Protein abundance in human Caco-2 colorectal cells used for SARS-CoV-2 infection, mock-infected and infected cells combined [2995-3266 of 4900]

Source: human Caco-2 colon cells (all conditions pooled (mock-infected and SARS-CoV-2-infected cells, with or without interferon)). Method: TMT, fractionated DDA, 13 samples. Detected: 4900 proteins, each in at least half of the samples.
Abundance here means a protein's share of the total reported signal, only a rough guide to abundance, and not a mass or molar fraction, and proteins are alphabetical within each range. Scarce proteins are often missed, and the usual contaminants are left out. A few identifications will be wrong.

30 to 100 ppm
Gene	Name
ABR	Active breakpoint cluster region-related protein
ABRAXAS2	BRISC complex subunit Abraxas 2
ACBD6	Acyl-CoA-binding domain-containing protein 6
ACSL1	Long-chain-fatty-acid--CoA ligase 1
ADD3	Gamma-adducin
ADISSP	Adipose-secreted signaling protein
AGFG1	Arf-GAP domain and FG repeat-containing protein 1
AGO2	Protein argonaute-2
ALG1	Chitobiosyldiphosphodolichol beta-mannosyltransferase
ALG13	UDP-N-acetylglucosamine transferase subunit ALG13
ARAF	Serine/threonine-protein kinase A-Raf
ARF5	ADP-ribosylation factor 5
ARFIP2	Arfaptin-2
ARHGEF2	Rho guanine nucleotide exchange factor 2
ARPC5L	Actin-related protein 2/3 complex subunit 5-like protein
ASRGL1	Isoaspartyl peptidase/L-asparaginase
ATG16L1	Autophagy-related protein 16-1
ATP5MJ	ATP synthase F(0) complex subunit j, mitochondrial
ATRX	Transcriptional regulator ATRX
BAZ2A	Bromodomain adjacent to zinc finger domain protein 2A
BCL2L13	Bcl-2-like protein 13
BCR	Breakpoint cluster region protein
BECN1	Beclin-1
BIRC5	Baculoviral IAP repeat-containing protein 5
BLOC1S3	Biogenesis of lysosome-related organelles complex 1 subunit 3
BPNT2	Golgi-resident adenosine 3',5'-bisphosphate 3'-phosphatase
C1D	Nuclear nucleic acid-binding protein C1D
C2orf49	Ashwin
C2orf69	Mitochondrial protein C2orf69
CACNA1A	Voltage-dependent P/Q-type calcium channel subunit alpha-1A
CC2D1B	Coiled-coil and C2 domain-containing protein 1B
CD276	CD276 antigen
CDC40	Pre-mRNA-processing factor 17
CDCA3	Cell division cycle-associated protein 3
CDX2	Homeobox protein CDX-2
CHAF1B	Chromatin assembly factor 1 subunit B
CHKA	Choline kinase alpha
CKS2	Cyclin-dependent kinases regulatory subunit 2
CMSS1	Protein CMSS1
CMTR1	Cap-specific mRNA (nucleoside-2'-O-)-methyltransferase 1
CNOT4	CCR4-NOT transcription complex subunit 4
COA3	Cytochrome c oxidase assembly factor 3 homolog, mitochondrial
COG1	Conserved oligomeric Golgi complex subunit 1
COPS7A	COP9 signalosome complex subunit 7a
COQ5	2-methoxy-6-polyprenyl-1,4-benzoquinol methylase, mitochondrial
COX19	Cytochrome c oxidase assembly protein COX19
DCK	Deoxycytidine kinase
DCXR	L-xylulose reductase
DDX20	Probable ATP-dependent RNA helicase DDX20
DNTTIP1	Deoxynucleotidyltransferase terminal-interacting protein 1
DPH6	Diphthine--ammonia ligase
EEF1A2	Elongation factor 1-alpha 2
EFL1	Elongation factor-like GTPase 1
EI24	Etoposide-induced protein 2.4 homolog
EIF2B4	Translation initiation factor eIF2B subunit delta
EIF4EBP2	Eukaryotic translation initiation factor 4E-binding protein 2
EIPR1	EARP and GARP complex-interacting protein 1
ELOA	Elongin-A
ERCC2	General transcription and DNA repair factor IIH helicase subunit XPD
ERGIC3	Endoplasmic reticulum-Golgi intermediate compartment protein 3
ESS2	Splicing factor ESS-2 homolog
FAM118B	Protein FAM118B
FCGRT	IgG receptor FcRn large subunit p51
FDFT1	Squalene synthase
FILIP1L	Filamin A-interacting protein 1-like
FMNL2	Formin-like protein 2
FMR1	Fragile X messenger ribonucleoprotein 1
FNTB	Protein farnesyltransferase subunit beta
FRG1	Protein FRG1
FYCO1	FYVE and coiled-coil domain-containing protein 1
GALK2	N-acetylgalactosamine kinase
GATA6	Transcription factor GATA-6
GATC	Glutamyl-tRNA(Gln) amidotransferase subunit C, mitochondrial
GCLM	Glutamate--cysteine ligase regulatory subunit
GEMIN6	Gem-associated protein 6
GFUS	GDP-L-fucose synthase
GIT2	ARF GTPase-activating protein GIT2
GMPPA	Mannose-1-phosphate guanylyltransferase regulatory subunit alpha
GNG12	Guanine nucleotide-binding protein G(I)/G(S)/G(O) subunit gamma-12
GNL3L	Guanine nucleotide-binding protein-like 3-like protein
GON7	EKC/KEOPS complex subunit GON7
GPATCH8	G patch domain-containing protein 8
GPX4	Phospholipid hydroperoxide glutathione peroxidase GPX4
GTF2B	Transcription initiation factor IIB
H1-10	Histone H1.10
HACL1	2-hydroxyacyl-CoA lyase 1
HDDC3	Guanosine-3',5'-bis(diphosphate) 3'-pyrophosphohydrolase MESH1
HMGA2	High mobility group protein HMGI-C
HMOX1	Heme oxygenase 1
HSD17B11	Estradiol 17-beta-dehydrogenase 11
IDH3G	Isocitrate dehydrogenase [NAD] subunit gamma, mitochondrial
IMPA2	Inositol monophosphatase 2
INTS14	Integrator complex subunit 14
ISCA2	Iron-sulfur cluster assembly 2 homolog, mitochondrial
ISG15	Ubiquitin-like protein ISG15
ISY1	Pre-mRNA-splicing factor ISY1 homolog
ISYNA1	Inositol-3-phosphate synthase 1
JCAD	Junctional cadherin 5-associated protein
KIF14	Kinesin-like protein KIF14
KPNA3	Importin subunit alpha-4
KRT20	Keratin, type I cytoskeletal 20
L3HYPDH	Trans-3-hydroxy-L-proline dehydratase
LAMTOR4	Ragulator complex protein LAMTOR4
LAS1L	Ribosomal biogenesis protein LAS1L
LCLAT1	Lysocardiolipin acyltransferase 1
LHPP	Phospholysine phosphohistidine inorganic pyrophosphate phosphatase
LRP2	Low-density lipoprotein receptor-related protein 2
LSM1	U6 snRNA-associated Sm-like protein LSm1
LSM7	U6 snRNA-associated Sm-like protein LSm7
LY75	Lymphocyte antigen 75
LYN	Tyrosine-protein kinase Lyn
MAPK14	Mitogen-activated protein kinase 14
MED10	Mediator of RNA polymerase II transcription subunit 10
MED30	Mediator of RNA polymerase II transcription subunit 30
MICAL2	[F-actin]-monooxygenase MICAL2
MICOS13	MICOS complex subunit MIC13
MID1	E3 ubiquitin-protein ligase Midline-1
MKKS	Alternative protein MKKS
MORC3	MORC family CW-type zinc finger protein 3
MPC2	Mitochondrial pyruvate carrier 2
MPG	DNA-3-methyladenine glycosylase
MPHOSPH8	M-phase phosphoprotein 8
MRPL18	Large ribosomal subunit protein uL18m
MRPL22	Large ribosomal subunit protein uL22m
MRPL40	Large ribosomal subunit protein mL40
MRPL55	Large ribosomal subunit protein mL55
MRPL57	Large ribosomal subunit protein mL63
MRPS11	Small ribosomal subunit protein uS11m
MRPS16	Small ribosomal subunit protein bS16m
MRPS18A	Large ribosomal subunit protein mL66
MRPS21	Small ribosomal subunit protein bS21m
MRTFB	Myocardin-related transcription factor B
MTFR1L	Mitochondrial fission regulator 1-like
MTG1	Mitochondrial ribosome-associated GTPase 1
NAA40	N-alpha-acetyltransferase 40
NBN	Nibrin
NCK2	Cytoplasmic protein NCK2
NCLN	BOS complex subunit NCLN
NDRG3	Protein NDRG3
NDUFB11	NADH dehydrogenase [ubiquinone] 1 beta subcomplex subunit 11, mitochondrial
NEB	Nebulin
NELFA	Negative elongation factor A
NELFCD	Negative elongation factor C/D
NLE1	Notchless protein homolog 1
NOP9	Nucleolar protein 9
NRDC	Nardilysin
NTMT1	N-terminal Xaa-Pro-Lys N-methyltransferase 1
NUB1	NEDD8 ultimate buster 1
NUDT15	Nucleotide triphosphate diphosphatase NUDT15
NUP210	Nuclear pore membrane glycoprotein 210
NUP37	Nucleoporin Nup37
NXN	Nucleoredoxin
OGDHL	2-oxoglutarate dehydrogenase-like, mitochondrial
OPLAH	5-oxoprolinase
ORC4	Origin recognition complex subunit 4
OSBPL9	Oxysterol-binding protein-related protein 9
PAIP2	Polyadenylate-binding protein-interacting protein 2
PAPSS2	Bifunctional 3'-phosphoadenosine 5'-phosphosulfate synthase 2
PAXX	Protein PAXX
PCBD2	Pterin-4-alpha-carbinolamine dehydratase 2
PCM1	Pericentriolar material 1 protein
PCYT2	Ethanolamine-phosphate cytidylyltransferase
PDCD6	Programmed cell death protein 6
PDF	Peptide deformylase, mitochondrial
PDPR	Pyruvate dehydrogenase phosphatase regulatory subunit, mitochondrial
PEX14	Peroxisomal membrane protein PEX14
PGRMC2	Membrane-associated progesterone receptor component 2
PIGT	GPI-anchor transamidase component PIGT
PKN1	Serine/threonine-protein kinase N1
PNPLA6	Patatin-like phospholipase domain-containing protein 6
POLE4	DNA polymerase epsilon subunit 4
POLR1G	DNA-directed RNA polymerase I subunit RPA34
POLR2D	DNA-directed RNA polymerase II subunit RPB4
POLR2L	DNA-directed RNA polymerases I, II, and III subunit RPABC5
POU2F1	POU domain, class 2, transcription factor 1
PPHLN1	Periphilin-1
PPP1CC	Serine/threonine-protein phosphatase PP1-gamma catalytic subunit
PPP1R13L	RelA-associated inhibitor
PPP4C	Serine/threonine-protein phosphatase 4 catalytic subunit
PRKRIP1	PRKR-interacting protein 1
PRORP	Mitochondrial ribonuclease P catalytic subunit
PRSS8	Prostasin
PSMG2	Proteasome assembly chaperone 2
QRSL1	Glutamyl-tRNA(Gln) amidotransferase subunit A, mitochondrial
QTRT2	Queuine tRNA-ribosyltransferase accessory subunit 2
RAB10	Ras-related protein Rab-10
RAB13	Ras-related protein Rab-13
RACGAP1	Rac GTPase-activating protein 1
RANBP9	Ran-binding protein 9
RBM5	RNA-binding protein 5
RBX1	E3 ubiquitin-protein ligase RBX1
RFLNA	Refilin-A
RHOT2	Mitochondrial Rho GTPase 2
RIC8A	Chaperone Ric-8A
RNASEH2B	Ribonuclease H2 subunit B
RNF126	E3 ubiquitin-protein ligase RNF126
RP2	Protein XRP2
RPRD2	Regulation of nuclear pre-mRNA domain-containing protein 2
RPS23	Small ribosomal subunit protein uS12
RREB1	Ras-responsive element-binding protein 1
RRP8	Ribosomal RNA-processing protein 8
RTN4IP1	NAD(P)H oxidoreductase RTN4IP1, mitochondrial
RXRB/RXRA/RXRG	Retinoic acid receptor RXR-beta
SCAF4	SR-related and CTD-associated factor 4
SCYL2	SCY1-like protein 2
SDAD1	Protein SDA1 homolog
SDHAF2	Succinate dehydrogenase assembly factor 2, mitochondrial
SEL1L	Protein sel-1 homolog 1
SH3GLB1	Endophilin-B1
SH3GLB2	Endophilin-B2
SIAE	Sialate O-acetylesterase
SLC4A2	Anion exchange protein 2
SMARCD1	SWI/SNF-related matrix-associated actin-dependent regulator of chromatin subfamily D member 1
SMYD2	N-lysine methyltransferase SMYD2
SNRPG/SNRPGP15	Small nuclear ribonucleoprotein G
SNX4	Sorting nexin-4
SNX8	Sorting nexin-8
SPDL1	Protein Spindly
SPIN1	Spindlin-1
SPTLC2	Serine palmitoyltransferase 2
SRBD1	S1 RNA-binding domain-containing protein 1
SSNA1	Microtubule nucleation factor SSNA1
STAT5B/STAT5A	Signal transducer and activator of transcription 5B
STEEP1	STING ER exit protein
STK4	Serine/threonine-protein kinase 4
SUGCT	Succinyl-CoA:glutarate CoA-transferase
TDP2	Tyrosyl-DNA phosphodiesterase 2
TERF2	Telomeric repeat-binding factor 2
TEX264	Testis-expressed protein 264
TFB2M	Dimethyladenosine transferase 2, mitochondrial
THG1L	Probable tRNA(His) guanylyltransferase
THOC7	THO complex subunit 7
TIMM23/TIMM23B	Mitochondrial import inner membrane translocase subunit Tim23
TLE3	Transducin-like enhancer protein 3
TMEM214	Transmembrane protein 214
TMX2	Thioredoxin-related transmembrane protein 2
TOM1	Target of Myb1 membrane trafficking protein
TRAPPC4	Trafficking protein particle complex subunit 4
TRIM32	E3 ubiquitin-protein ligase TRIM32
TRMT2A	tRNA (uracil-5-)-methyltransferase homolog A
TRMT61A	tRNA (adenine(58)-N(1))-methyltransferase catalytic subunit TRMT61A
TSC22D1/TSC22D2	TSC22 domain family protein 1
TTC9C	Tetratricopeptide repeat protein 9C
TTN	Titin
TUBA4A	Tubulin alpha-4A chain
TUBB4A	Tubulin beta-4A chain
TUBGCP2	Gamma-tubulin complex component 2
TYMS	Thymidylate synthase
UBE2E1	Ubiquitin-conjugating enzyme E2 E1
UBE2G2	Ubiquitin-conjugating enzyme E2 G2
UBE2Q1	Ubiquitin-conjugating enzyme E2 Q1
UBLCP1	Ubiquitin-like domain-containing CTD phosphatase 1
UBP1	Upstream-binding protein 1
UIMC1	BRCA1-A complex subunit RAP80
UROD	Uroporphyrinogen decarboxylase
USH1C	Harmonin
USP28	Ubiquitin carboxyl-terminal hydrolase 28
USP3	Ubiquitin carboxyl-terminal hydrolase 3
USP9X	Ubiquitin carboxyl-terminal hydrolase 9X
UTP15	U3 small nucleolar RNA-associated protein 15 homolog
WDR18	WD repeat-containing protein 18
WDR37	WD repeat-containing protein 37
WRNIP1	ATPase WRNIP1
XPNPEP3	Xaa-Pro aminopeptidase 3
XRCC4	DNA repair protein XRCC4
YEATS4	YEATS domain-containing protein 4
YTHDC1	YTH domain-containing protein 1
ZC3H13	Zinc finger CCCH domain-containing protein 13
ZFPL1	Zinc finger protein-like 1
ZMYM2	Zinc finger MYM-type protein 2
ZNF281	Zinc finger protein 281
ZNF592	Zinc finger protein 592